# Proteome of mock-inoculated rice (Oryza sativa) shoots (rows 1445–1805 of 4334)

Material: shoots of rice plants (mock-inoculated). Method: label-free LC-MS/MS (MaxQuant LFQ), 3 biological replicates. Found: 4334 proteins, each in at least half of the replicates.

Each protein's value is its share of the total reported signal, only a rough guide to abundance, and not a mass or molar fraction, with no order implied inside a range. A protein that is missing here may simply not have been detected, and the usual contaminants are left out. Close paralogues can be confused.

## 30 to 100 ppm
49D11.11 (Os02g0708400 protein) [Q8S3S1]; ABCG53 (ABC transporter G family member 53) [A3BXL8]; ABH1 (Nuclear cap-binding protein subunit 1) [Q10LJ0]; ACA10 (Calcium-transporting ATPase 10, plasma membrane-type) [Q2QMX9]; ACA5 (Calcium-transporting ATPase 5, plasma membrane-type) [Q7X8B5]; ACLA-2/ACLA-1 (ATP-citrate synthase alpha chain protein 2) [Q2QZ86]; ADK-A (Adenylate kinase 3) [Q08479]; APX8 (Probable L-ascorbate peroxidase 8, chloroplastic) [Q69SV0]; BURP3 (BURP domain-containing protein 3) [Q942D4]; CBP (Calcium-binding protein CBP) [Q2QY10]; CIN1 (Beta-fructofuranosidase, insoluble isoenzyme 1) [Q0E0P0]; CML1 (Calmodulin-like protein 1) [Q8S1Y9]; CML13 (Probable calcium-binding protein CML13) [Q7F0J0]; COPZ1 (Coatomer subunit zeta-1) [Q9MAX5]; COX2 (Cytochrome c oxidase subunit 2) [P04373]; CPK20 (Calcium-dependent protein kinase 20) [Q84SL0]; CYP74A1 (Allene oxide synthase 1, chloroplastic) [Q7Y0C8]; CYP75B4 (Flavonoid 3'-monooxygenase CYP75B4) [Q8LM92]; D2HGDH (Probable D-2-hydroxyglutarate dehydrogenase, mitochondrial) [Q7XI14]; DAPB1 (Probable 4-hydroxy-tetrahydrodipicolinate reductase 1, chloroplastic) [Q67W29]; DHAR2 (Probable glutathione S-transferase DHAR2, chloroplastic) [Q67UK9]; DUT (Deoxyuridine 5'-triphosphate nucleotidohydrolase) [Q10FF9]; EXPB4 (Expansin-B4) [Q94LR4]; FAHD2/FAHD1 (Oxaloacetate tautomerase FAHD2, mitochondrial) [Q10B63]; FTIP7 (FT-interacting protein 7) [Q60EW9].
GER4 (Germin-like protein 1-1) [Q7F731]; GLN1-2 (Glutamine synthetase cytosolic isozyme 1-2) [P14654]; GLU2 (Endoglucanase 10) [Q84R49]; GRXC8 (Glutaredoxin-C8) [Q0DAE4]; GSTU6 (Probable glutathione S-transferase GSTU6) [Q06398]; GYRA (Probable DNA gyrase subunit A, chloroplastic/mitochondrial) [Q7XZF7]; ISPH (4-hydroxy-3-methylbut-2-enyl diphosphate reductase, chloroplastic) [Q6AVG6]; LOC_Os03g01030 (4a-hydroxytetrahydrobiopterin dehydratase) [Q10T66]; LOC_Os03g02260 (70 kDa heat shock protein) [Q10SR3]; LOC_Os03g02540 (COP9 signalosome complex subunit 1, putative, expressed) [Q10SN3]; LOC_Os03g03350 (Os03g0124900 protein) [Q10SE9]; LOC_Os03g05740 (Os03g0151900 protein) [Q10RN9]; LOC_Os03g07910 (Hydrolase, carbon-nitrogen family protein, expressed) [Q10R10]; LOC_Os03g09210 (NADH dehydrogenase [ubiquinone] 1 alpha subcomplex subunit 13) [Q10QL6]; LOC_Os03g10120 (COP9 signalosome complex subunit 4) [Q10QG2]; LOC_Os03g16800 (Clathrin assembly protein, putative, expressed) [Q10NB4]; LOC_Os03g16960 (33 kDa secretory protein, putative, expressed) [Q10N97]; LOC_Os03g18850 (Os03g0300400 protein) [Q10MP7]; LOC_Os03g19250 (4-coumarate--CoA ligase) [Q10MK9]; LOC_Os03g20630 (14 kDa zinc-binding protein, putative, expressed) [Q10M57]; LOC_Os03g20750 (Mitochondrial import receptor subunit TOM40, putative, expressed) [Q10M45]; LOC_Os03g21540 (non-specific serine/threonine protein kinase) [Q10LW0]; LOC_Os03g21550 (Eukaryotic translation initiation factor 2 subunit beta) [Q10LV9]; LOC_Os03g21810 (Insulinase containing protein, expressed) [Q10LS9]; LOC_Os03g22180 (60S ribosomal protein L18, putative, expressed) [Q10LN7].
LOC_Os03g22790 (Beta-amylase) [Q10LG9]; LOC_Os03g24380 (Glutathione peroxidase) [Q10L56]; LOC_Os03g26460 (Co-chaperone protein p23) [Q75M67]; LOC_Os03g26630 (Os03g0383800 protein) [Q10KI0]; LOC_Os03g31400 (RING-type E3 ubiquitin transferase) [Q75I67]; LOC_Os03g32630 (ABC transporter family protein, expressed) [Q8S694]; LOC_Os03g36750 (HAD-superfamily hydrolase, subfamily IA, variant 3 containing protein, expressed) [Q10I42]; LOC_Os03g43020 (Prefoldin subunit 4) [Q53K63]; LOC_Os03g43760 (non-specific serine/threonine protein kinase) [Q75J49]; LOC_Os03g44420 (Cell division protein ftsZ, putative, expressed) [Q10G26]; LOC_Os03g48180 (Os03g0687000 protein) [Q6AVV6]; LOC_Os03g50070 (Expressed protein) [Q10E47]; LOC_Os03g51000 (3,4-dihydroxy-2-butanone kinase, putative, expressed) [Q6ASW3]; LOC_Os03g53230 (sulfate adenylyltransferase) [Q84MN8]; LOC_Os03g55350 (Cucumisin-like serine protease, putative, expressed) [Q94H95]; LOC_Os03g59220 (Cytochrome b-c1 complex subunit 7) [Q84M34]; LOC_Os03g59740 (ADP-ribosylation factor) [Q7XZG0]; LOC_Os03g62630 (Os03g0843400 protein) [Q75LD8]; LOC_Os03g63400 (Nascent polypeptide-associated complex subunit beta) [Q851Y9]; LOC_Os03g63480 (Ankyrin repeat domain protein 2, putative, expressed) [Q851Y1]; LOC_Os03g63950 (Os03g0856500 protein) [Q84M68]; LOC_Os03g64050 (Expressed protein) [Q84M79]; LOC_Os03g64400 (Expressed protein) [Q10A81]; LOC_Os10g02630 (Os10g0115600 protein) [Q33BE1]; LOC_Os10g06130 (Os10g0151800 protein) [Q33B10].
LOC_Os10g07200 (Hsp20/alpha crystallin family protein, expressed) [Q7G566]; LOC_Os10g20630 (Os10g0346600 protein) [Q339K4]; LOC_Os10g23120 (NAD(P)H-hydrate epimerase) [Q338Z4]; LOC_Os10g29620 (non-specific serine/threonine protein kinase) [Q337X4]; LOC_Os10g33720 (Methyltransferase) [Q9AV02]; LOC_Os10g34180 (Nascent polypeptide-associated complex subunit beta) [Q8LNW1]; LOC_Os10g35250 (Hydroxyproline-rich glycoprotein family protein, putative, expressed) [Q8LNU2]; LOC_Os10g36848 (Cytochrome P450 84A1, putative, expressed) [Q109F2]; LOC_Os10g43050 (ATP-dependent Clp protease proteolytic subunit) [Q7XBR2]; LOC_Os11g04350 (HSR203J, putative, expressed) [Q2RAT1]; LOC_Os11g05290 (Expressed protein) [Q53PY3]; LOC_Os11g05860 (Harpin-induced protein 1 containing protein, expressed) [Q53NC9]; LOC_Os11g07910 (Transmembrane 9 superfamily member) [Q2R9Q8]; LOC_Os11g16320 (ER membrane protein complex subunit 10) [Q53LT9]; LOC_Os11g17504 (Endo-1,31,4-beta-D-glucanase, putative, expressed) [Q0ITC0]; LOC_Os11g38900 (Os11g0602200 protein) [Q2R1K5]; LOC_Os11g39650 (Os11g0610700 protein) [Q2R1C4]; LOC_Os11g39990 (Patatin) [Q2R189]; LOC_Os11g43750 (Glycoside hydrolase family 28 protein, putative, expressed) [Q2R052]; LOC_Os11g47820 (Glucan endo-1,3-beta-glucosidase, putative, expressed) [Q53MA8]; LOC_Os12g05050 (Os12g0145100 protein) [Q2QXS4]; LOC_Os12g13460 (Os12g0236900 protein) [Q2QVA7]; LOC_Os12g17310 (Myosin heavy chain, putative, expressed) [Q2QU66]; LOC_Os12g22030 (Serine hydroxymethyltransferase) [Q2QT32]; LOC_Os12g23200 (Photosystem I reaction center subunit XI, chloroplastic) [Q2QSR5].
LOC_Os12g37260 (Lipoxygenase) [Q2QNN5]; LOC_Os12g37910 (GDSL-like Lipase/Acylhydrolase family protein, expressed) [Q2QNG2]; MAGO2/MAGO1 (Protein mago nashi homolog 2) [P49030]; MCM3 (DNA replication licensing factor MCM3) [Q0DHC4]; MPK6 (Mitogen-activated protein kinase 6) [Q336X9]; MSRA2-1 (Peptide methionine sulfoxide reductase A2-1) [Q7XUP7]; NPP1 (Purple acid phosphatase) [Q6ZI95]; OEP80 (Outer envelope protein 80, chloroplastic) [Q6H7M7]; OJA1212_C06.25 (L-lactate dehydrogenase) [Q9ZRJ5]; Os01g0108200 (Prolyl endopeptidase) [Q658B2]; Os01g0173100 (Os01g0173100 protein) [Q94E63]; Os01g0195500 (Translation machinery-associated protein 22) [Q5SMX7]; Os01g0226300 (Reticulon-like protein) [Q0JPF1]; Os01g0238600 (Os01g0238600 protein) [Q9FTU2]; Os01g0278950 (Os01g0278950 protein) [Q9LJ20]; Os01g0281400 (Coatomer subunit beta-2) [Q0JNK5]; Os01g0290100 (Putative L-cysteine desulfhydrase 1) [Q9LGZ2]; Os01g0321300 (chloroplast protein-transporting ATPase) [A0A0P0V242]; Os01g0377700 (NPL4-like protein) [Q9AS33]; Os01g0549400 (DEAD-box ATP-dependent RNA helicase 40) [Q5JKF2]; Os01g0559000 (Os01g0559000 protein) [Q5JKQ4]; Os01g0574600 (Os01g0574600 protein) [Q656T5]; Os01g0682500 (Os01g0682500 protein) [Q5QLG3]; Os01g0703600 (Os01g0703600 protein) [Q0JK13]; Os01g0712700 (cytidine deaminase) [Q8S0I1].
Os01g0714900 (Os01g0714900 protein) [Q5JLU1]; Os01g0742300 (Os01g0742300 protein) [Q8LQ70]; Os01g0749200 (Large ribosomal subunit protein uL13c) [Q94J17]; Os01g0754100 (DNA-binding protein) [Q5JML8]; Os01g0756600 (Os01g0756600 protein) [Q8S0T6]; Os01g0761300 (Os01g0761300 protein) [Q0JJ42]; Os01g0803200 (Cysteine proteinase inhibitor 1) [P09229]; Os01g0847200/Os03g0268400/Os08g0237200 (Probable mannose-1-phosphate guanylyltransferase 2) [Q941T9]; Os01g0847700 (Os01g0847700 protein) [Q941T6]; Os01g0862300 (Os01g0862300 protein) [Q5N7G9]; Os01g0866700 (Os01g0866700 protein) [Q5N9F1]; Os01g0889000 (Signal recognition particle subunit SRP72) [Q5N842]; Os01g0895600 (Os01g0895600 protein) [A0A0P0VBP1]; Os01g0910900 (Os01g0910900 protein) [Q5N7Y1]; Os01g0916200 (Os01g0916200 protein) [A0A0P0VC13]; Os01g0924900 (Os01g0924900 protein) [Q5JKH1]; Os01g0962400 (Ubiquitin-fold modifier 1) [Q94DM8]; Os01g0963400 (Thioredoxin Y, chloroplastic) [Q5JMR9]; Os02g0113800 (Os02g0113800 protein) [Q6Z7C7]; Os02g0117100 (Os02g0117100 protein) [Q6ZGM0]; Os02g0122300 (Eukaryotic translation initiation factor 3 subunit J) [Q6Z730]; Os02g0127000 (ER membrane protein complex subunit 2) [A0A0P0VEC6]; Os02g0135800 (Os02g0135800 protein) [Q6Z0Y9]; Os02g0139700 (Cycloartenol synthase) [Q6Z2X6]; Os02g0178500 (Os02g0178500 protein) [Q6ETM2].
Os02g0198300 (Os02g0198300 protein) [Q6H738]; Os02g0229000 (40S ribosomal protein S24) [Q6H541]; Os02g0234500 (Os02g0234500 protein) [Q6EUK5]; Os02g0234800 (Os02g0234800 protein) [Q6EUK2]; Os02g0236800 (Peroxidase) [Q6EQJ8]; Os02g0246300 (Os02g0246300 protein) [Q0E2E9]; Os02g0257300 (Protein THYLAKOID RHODANESE-LIKE, chloroplastic) [A0A0P0VH79]; Os02g0265400 (Vacuolar protein sorting-associated protein 29) [Q6ETY0]; Os02g0280500 (Os02g0280500 protein) [Q0E217]; Os02g0284600 (60S ribosomal protein L27) [Q6K4T1]; Os02g0308800 (Os02g0308800 protein) [Q6Z0V9]; Os02g0528200 (Os02g0528200 protein) [A0A0N7KFE7]; Os02g0532500 (Germin-like protein 2-4) [Q6ESF0]; Os02g0554100 (Os02g0554100 protein) [Q69SU2]; Os02g0556100 (Os02g0556100 protein) [Q6ZI86]; Os02g0600200 (Os02g0600200 protein) [Q6K5H8]; Os02g0612900 (Os02g0612900 protein) [Q6K623]; Os02g0662100 (Os02g0662100 protein) [Q6H6L8]; Os02g0664100 (Os02g0664100 protein) [A0A0P0VMS9]; Os02g0709200 (histidinol-phosphate transaminase) [Q0DY86]; Os02g0729400 (Os02g0729400 protein) [A0A0N7KG12]; Os02g0732500 (Os02g0732500 protein) [Q6Z2K0]; Os02g0754300 (Large ribosomal subunit protein uL29c) [Q6Z6A0]; Os02g0757900 (Os02g0757900 protein) [Q6Z7V4]; Os02g0787800 (Diacylglycerol kinase) [Q6K4P5].
Os02g0804100 (40S ribosomal protein S30) [Q6K853]; Os02g0816200 (Os02g0816200 protein) [Q6K6B3]; Os03g0279400 (Arginine biosynthesis bifunctional protein ArgJ, chloroplastic) [Q10N79]; Os03g0291500 (Asparagine synthetase [glutamine-hydrolyzing] 1) [Q10MX3]; Os03g0344100 (Os03g0344100 protein) [Q0DRZ2]; Os03g0406200 (Elongation factor 1-delta 2) [Q40682]; Os03g0429000 (Cysteine proteinase inhibitor 8) [Q10J94]; Os03g0439500 (Os03g0439500 protein) [B7EDK8]; Os03g0598900 (Os03g0598900 protein) [Q8H8S2]; Os03g0750700 (Os03g0750700 protein) [Q0DNI8]; Os03g0859700 (Os03g0859700 protein) [C7J056]; Os04g0117900 (Os04g0117900 protein) [A3AQC6]; Os04g0118400 (Elongation factor) [Q7XTK1]; Os04g0183500 (Os04g0183500 protein) [A0A0P0W7B4]; Os04g0303900 (Os04g0303900 protein) [Q0JEB0]; Os04g0305700 (Glycosyltransferase) [Q7XVP1]; Os04g0337500 (Probable aldo-keto reductase 1) [Q0JE32]; Os04g0376000 (Os04g0376000 protein) [Q7XMJ1]; Os04g0421900 (Exocyst complex component SEC5) [Q0JD86]; Os04g0439900 (Protein TIC 40, chloroplastic) [Q0JD02]; Os04g0487200 (Os04g0487200 protein) [Q7XUF9]; Os04g0497600 (Os04g0497600 protein) [Q7XQH8]; Os04g0504800 (Polyadenylate-binding protein) [Q7F8Y1]; Os04g0550500 (acetylglutamate kinase) [Q7XU28]; Os04g0551200 (Malate dehydrogenase) [Q7FAT9].
Os04g0556300 (Glutathione peroxidase) [Q0JB49]; Os04g0566400 (Protein EARLY HEADING DATE 2) [A0A0P0WDK4]; Os04g0570800 (Methyltransferase) [Q7XU42]; Os04g0606400 (alpha-1,2-Mannosidase) [A0A0P0WEF4]; Os04g0636900 (Os04g0636900 protein) [Q0J9Q1]; Os04g0659500 (Probable protein phosphatase 2C 45) [Q7XR06]; Os04g0661300 (Os04g0661300 protein) [Q7XQZ5]; Os04g0663100 (Os04g0663100 protein) [A0A0P0WG85]; Os04g0682800 (Os04g0682800 protein) [A0A0P0WGH1]; Os04g0683100 (Pre-mRNA cleavage factor Im 25 kDa subunit) [B9FDD2]; Os04g0685200 (Os04g0685200 protein) [Q0J8V7]; Os04g0685800 (Os04g0685800 protein) [A0A0P0WGN9]; Os04g0688500 (Peroxidase) [Q7XSU7]; Os05g0104650 (phosphoribosylformylglycinamidine synthase) [B9FM04]; Os05g0105000 (methionine S-methyltransferase) [Q75M18]; Os05g0122800 (Os05g0122800 protein) [A0A0P0WHC7]; Os05g0145600 (Os05g0145600 protein) [Q6ASS1]; Os05g0164100 (Os05g0164100 protein) [Q0DKG9]; Os05g0273800 (soluble epoxide hydrolase) [Q0DJJ0]; Os05g0373700 (Nascent polypeptide associated complex alpha chain) [Q7XXR8]; Os05g0391200 (Os05g0391200 protein) [A0A0P0WLY8]; Os05g0437300 (Os05g0437300 protein) [Q0DHV7]; Os05g0458100 (peptidylprolyl isomerase) [Q65XG1]; Os05g0463600 (Os05g0463600 protein) [A0A0P0WNI6]; Os05g0490100 (Os05g0490100 protein) [Q6F331].
Os05g0527800 (Glycosyltransferase) [Q65XD0]; Os05g0543700 (Os05g0543700 protein) [Q65X46]; Os05g0556900 (Os05g0556900 protein) [Q6I608]; Os05g0558400 (Branched-chain-amino-acid aminotransferase) [Q6AT43]; Os05g0561500 (3-deoxy-manno-octulosonate cytidylyltransferase) [Q688Y2]; Os05g0563050 (Os05g0563050 protein) [A0A0P0WQU7]; Os05g0563550 (Os05g0563550 protein) [Q6AUG4]; Os05g0565000 (60S ribosomal protein L18a) [Q6AUF5]; Os05g0568900 (Os05g0568900 protein) [Q6AUN5]; Os05g0584200 (LEA5) [Q75HZ0]; Os05g0592500 (Os05g0592500 protein) [Q6L4R9]; Os06g0130800 (Os06g0130800 protein) [Q9SNN5]; Os06g0132400 (Os06g0132400 protein) [Q0DEV8]; Os06g0137700 (GDP-mannose 4,6-dehydratase) [Q5VPH2]; Os06g0167000 (Os06g0167000 protein) [A0A0P0WSW9]; Os06g0172800 (galactinol--sucrose galactosyltransferase) [A0A0P0WT49]; Os06g0174400 (Os06g0174400 protein) [Q9LWK1]; Os06g0176900 (Cystathionine beta-lyase, chloroplastic) [A0A0P0WT28]; Os06g0178900 (H(+)-exporting diphosphatase) [Q8H616]; Os06g0186400 (Carboxypeptidase) [Q5SMV5]; Os06g0215300 (Os06g0215300 protein) [Q69Y12]; Os06g0216700 (Os06g0216700 protein) [Q69TG9]; Os06g0231300 (Os06g0231300 protein) [Q67X37]; Os06g0265000 (Asparagine synthetase [glutamine-hydrolyzing] 2) [Q43011]; Os06g0286351 (Os06g0286351 protein) [Q5VMT5].
Os06g0325500 (Os06g0325500 protein) [Q69T90]; Os06g0503400 (Reticulon-like protein) [Q656J2]; Os06g0647400 (Os06g0647400 protein) [Q67WZ5]; Os06g0697000 (Xyloglucan endotransglucosylase/hydrolase) [Q5Z6G7]; Os06g0699500 (L-dopachrome isomerase) [Q5Z858]; Os06g0708832 (Os06g0708832 protein) [Q5Z9H5]; Os06g0728600 (Os06g0728600 protein) [A0A0P0X1C3]; Os07g0109500 (Os07g0109500 protein) [Q7F225]; Os07g0112800 (Eukaryotic translation initiation factor 5A) [Q8GRL5]; Os07g0133700 (peptidylprolyl isomerase) [B7F8B9]; Os07g0134200 (non-specific serine/threonine protein kinase) [Q6ZLK5]; Os07g0145400 (non-specific serine/threonine protein kinase) [Q7EYF8]; Os07g0158300 (Os07g0158300 protein) [A0A0P0X2H7]; Os07g0195400 (Phosphoacetylglucosamine mutase) [Q6ZDQ1]; Os07g0198300 (Os07g0198300 protein) [Q6Z387]; Os07g0239400 (Os07g0239400 protein) [Q7XHP7]; Os07g0264100 (Os07g0264100 protein) [Q0D7C9]; Os07g0483500 (Os07g0483500 protein) [Q8H2Q5]; Os07g0495200 (ATP synthase subunit delta', mitochondrial) [Q8GTK7]; Os07g0495900 (Os07g0495900 protein) [Q0D6B1]; Os07g0508300 (Os07g0508300 protein) [Q8LIJ9]; Os07g0510900 (Os07g0510900 protein) [A0A0P0X6G8]; Os07g0565600 (Os07g0565600 protein) [Q7XIK0]; Os07g0570300 (Os07g0570300 protein) [Q7XIH2]; Os07g0577600 (Chlorophyll a-b binding protein, chloroplastic) [Q6ZL95].
Os07g0585000 (Os07g0585000 protein) [Q8H5M0]; Os07g0597100 (Os07g0597100 protein) [A0A0P0X8N3]; Os07g0616600 (Small ribosomal subunit protein uS2) [Q8H3I3]; Os07g0632700 (Os07g0632700 protein) [Q7XI54]; Os07g0634600 (Pectin acetylesterase) [Q69UW6]; Os08g0110800 (Os08g0110800 protein) [A0A0P0XB22]; Os08g0113200 (Os08g0113200 protein) [Q6ZCC0]; Os08g0161700 (NADH dehydrogenase [ubiquinone] iron-sulfur protein 6, mitochondrial) [Q84SD6]; Os08g0162600 (Os08g0162600 protein) [Q84SC5]; Os08g0190200 (Os08g0190200 protein) [A0A0P0XCP2]; Os08g0205900 (Probable gamma-aminobutyrate transaminase 3, mitochondrial) [Q6ZCF0]; Os08g0206600 (Os08g0206600 protein) [Q6ZKK5]; Os08g0224200 (YTH domain-containing family protein) [A0A0P0XD36]; Os08g0230200 (Os08g0230200 protein) [A0A0P0XDG3]; Os08g0241600 (glucose-6-phosphate 1-epimerase) [Q6Z3M0]; Os08g0244500 (Os08g0244500 protein) [A0A0P0XDW1]; Os08g0266300 (Os08g0266300 protein) [A0A0P0XEB3]; Os08g0288200 (Probable adenylate kinase 5, chloroplastic) [Q0J6P7]; Os08g0318500 (Exocyst complex component Sec8) [Q69PQ1]; Os08g0323000 (Signal recognition particle subunit SRP68) [A0A0P0XEB1]; Os08g0344300 (Mitochondrial pyruvate carrier) [Q6ZB58]; Os08g0428800 (HMG-Y-related protein A) [Q8H3M0]; Os08g0464000 (Os08g0464000 protein) [Q6YUA7]; Os08g0474700 (Protein transport protein SEC23) [Q6ZDG9]; Os08g0532900 (Os08g0532900 protein) [Q6YZD2].
Os08g0536000 (Pyruvate dehydrogenase E1 component subunit beta-1, mitochondrial) [Q6Z1G7]; Os08g0547800 (Os08g0547800 protein) [Q6YSZ8]; Os08g0553800 (Os08g0553800 protein) [Q6Z3F9]; Os08g0564100 (Os08g0564100 protein) [Q84ZB2]; Os09g0110400 (Os09g0110400 protein) [Q6YX88]; Os09g0248100 (Os09g0248100 protein) [Q6K489]; Os09g0277800 (Enoyl-[acyl-carrier-protein] reductase [NADH] 2, chloroplastic) [Q6H5J0]; Os09g0379900 (glucan endo-1,3-beta-D-glucosidase) [Q6H5B5]; Os09g0397300 (alpha,alpha-trehalose-phosphate synthase (UDP-forming)) [Q6ERD9]; Os09g0422000 (Os09g0422000 protein) [Q69P55]; Os09g0444200 (phospholipid:diacylglycerol acyltransferase) [Q67U60]; Os09g0481200 (Photosystem I reaction center subunit V, chloroplastic) [A0A0P0XNM8]; Os09g0505700 (Ribulose-phosphate 3-epimerase, cytoplasmic isoform) [Q9SE42]; Os09g0538800 (Os09g0538800 protein) [Q69JE2]; Os09g0539100 (3-dehydroquinate synthase, chloroplastic) [Q651F0]; Os09g0541700 (Os09g0541700 protein) [Q7XJ15]; Os10g0390500 (Alanine aminotransferase 2) [A0A0P0XUE4]; Os10g0456500 (Os10g0456500 protein) [Q0IX96]; Os10g0492101 (Os10g0492101 protein) [A0A0P0XW86]; Os10g0518200 (Os10g0518200 protein) [A0A0P0XWQ8]; Os11g0210600 (Os11g0210600 protein) [Q0ITW6]; Os11g0291000 (Os11g0291000 protein) [A0A0P0Y1K3]; Os11g0599500 (DEAD-box ATP-dependent RNA helicase 52C) [Q2R1M8]; Os11g0673200 (Os11g0673200 protein) [A0A0P0Y573]; Os12g0430000 (Os12g0430000 protein) [A0A0P0Y9Y8].
Os12g0541000 (Riboflavin synthase) [B7FAH8]; OSJNBa0032E21.12 (Large ribosomal subunit protein uL6c) [Q850L8]; OsMCP (Sulfite oxidase) [Q8LP96]; OsNADPH-1 (NADPH oxidoreductase) [Q7XUK3]; OsSPDS2 (Aminopropyl transferase) [Q7XAP2]; PAD1 (Proteasome subunit alpha type-7-B) [Q0J006]; PDIL1-5 (Protein disulfide isomerase-like 1-5) [Q5WA72]; PIMT1 (protein-L-isoaspartate(D-aspartate) O-methyltransferase) [Q6ZJ17]; PIOX (Alpha-dioxygenase PIOX) [Q2QRV3]; PNP1 (Probable polyribonucleotide nucleotidyltransferase 1, chloroplastic) [Q69LE7]; RBP-208 (RNA-binding protein 208) [Q6YZW2]; RGB1 (Guanine nucleotide-binding protein subunit beta) [Q40687]; rpl2-A (Large ribosomal subunit protein uL2cz/uL2cy) [P0C497]; rpoA (DNA-directed RNA polymerase subunit alpha) [P0C500]; rps19-A (Small ribosomal subunit protein uS19c) [P12153]; rps9 (Small ribosomal subunit protein uS9c) [Q9XJ28]; SAPK7 (Serine/threonine-protein kinase SAPK7) [Q7XQP4]; SC34 (Large ribosomal subunit protein uL16z) [Q0ITS8]; SERK2 (LRR receptor kinase SERK2) [Q7XV05]; SLY1 (SEC1 family transport protein SLY1) [Q851W1]; Smt1-1 (Cycloartenol-C-24-methyltransferase 1) [Q6ZIX2]; SPP (Stromal processing peptidase, chloroplastic) [Q69TY5]; SSII-2 (Soluble starch synthase 2-2, chloroplastic/amyloplastic) [Q6Z2T8]; SUT2 (Sucrose transport protein SUT2) [Q0ILJ3]; SWEET1A (Bidirectional sugar transporter SWEET1a) [Q8RZQ8].
TOM20 (Probable mitochondrial import receptor subunit TOM20) [Q5JJI4]; TRS130 (Trafficking protein particle complex II-specific subunit 130 homolog) [Q2QNU0]; TRX-X (Thioredoxin X, chloroplastic) [Q7XKD0]; TUBB3 (Tubulin beta-3 chain) [Q40665]; TUBG2 (Tubulin gamma-2 chain) [O49068]; U2AF35B (Splicing factor U2af small subunit B) [Q6AUG0]; UGD4 (UDP-glucose 6-dehydrogenase 4) [Q2QS14]; USP (UDP-sugar pyrophosphorylase) [Q5Z8Y4]; VLN3 (Villin-3) [Q67U26]; VPE1 (Vacuolar-processing enzyme beta-isozyme 1) [Q84LM2]; VTE4 (Probable tocopherol O-methyltransferase, chloroplastic) [Q6ZIK0].